**leuS, Leucine--tRNA ligase, Klebsiella pneumoniae [A0A0H3GQ31]**

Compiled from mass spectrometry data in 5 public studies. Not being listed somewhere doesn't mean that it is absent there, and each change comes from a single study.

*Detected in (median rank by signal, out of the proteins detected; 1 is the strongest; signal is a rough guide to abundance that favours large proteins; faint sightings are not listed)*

cultured cells | rank 210 of 1700 (5 studies, 180 to 440)

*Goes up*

oxaborole-resistant mutant 2 vs wild type, in Klebsiella pneumoniae cultured in LB medium to early stationary phase: 2.7-fold (n=4)
oxaborole-resistant mutant 5 vs wild type, in Klebsiella pneumoniae cultured in LB medium to early stationary phase: 5-fold (n=4)